## B4GALNT3 Beta-1,4-N-acetylgalactosaminyltransferase 3 in Homo sapiens

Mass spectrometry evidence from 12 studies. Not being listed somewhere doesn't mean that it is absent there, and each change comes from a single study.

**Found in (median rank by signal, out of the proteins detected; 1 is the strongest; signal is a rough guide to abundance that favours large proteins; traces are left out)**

  hCMEC/D3 cells	#1200 of 3200 (1 study)
  melanoma cells	#3500 of 7400 (1 study)
  colon goblet cells	#4300 of 6800 (1 study)
  cardiac organoids	#4600 of 6600 (1 study)
  SK-MEL-28 cells	#6300 of 11000 (1 study)
  Huh7 cells	#6700 of 11000 (1 study)
  Merkel cell carcinoma xenograft tumor (Homo sapiens with Mus musculus)	#6700 of 11000 (1 study)

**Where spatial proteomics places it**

  golgi apparatus	Flp-In 293 cells

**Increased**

  500 nM brequinar (7 days) vs DMSO, in human PaTu-8902 pancreatic cancer cells: 1.3× (n=3)
  1 nM R1881 for 28 h vs DMSO, in human VCaP prostate cancer cells after 2 days in hormone-deprived medium: quantified only in R1881 28 h (n=3)

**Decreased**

  gefitinib-resistant HCC827/GR vs parental HCC827, in human HCC827 lung adenocarcinoma cells: quantified only in HCC827 parental (n=3)
  doxycycline-induced SPG7 E409Q vs uninduced (DMSO), in human HEK cells with inducible His-tagged SPG7: 1.5× (n=5)
  large cell carcinoma vs adenocarcinoma, in early-stage non-small cell lung cancer tumours: 1.4× (n=22)
  5 uM brequinar (7 days) vs DMSO, in human PaTu-8902 pancreatic cancer cells: 1.5× (n=3)